C4B63_52g177 – Putative glutathione-S-transferase/glutaredoxin, Trypanosoma cruzi [A0A2V2V1E9]

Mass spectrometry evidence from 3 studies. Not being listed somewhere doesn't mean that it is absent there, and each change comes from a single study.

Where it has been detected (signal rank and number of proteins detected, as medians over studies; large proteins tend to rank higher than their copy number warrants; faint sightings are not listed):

* cultured cells [no. 1000 of 3200 (1 study)]
* trypomastigotes [no. 860 of 2300 (1 study)]
* cultured cells (Trypanosoma cruzi with Rattus norvegicus) [no. 1400 of 3100 (1 study)]

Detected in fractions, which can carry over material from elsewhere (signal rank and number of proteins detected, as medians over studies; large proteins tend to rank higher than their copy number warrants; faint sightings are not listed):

* cultured cells, soluble fraction [no. 450 of 2000 (1 study)]

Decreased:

* amastigotes vs epimastigotes — Trypanosoma cruzi Sylvio X10 amastigotes purified from infected H9-C2 cardiomyocyte cultures vs Trypanosoma cruzi Sylvio X10 epimastigotes from axenic culture — 1.7-fold (n=4)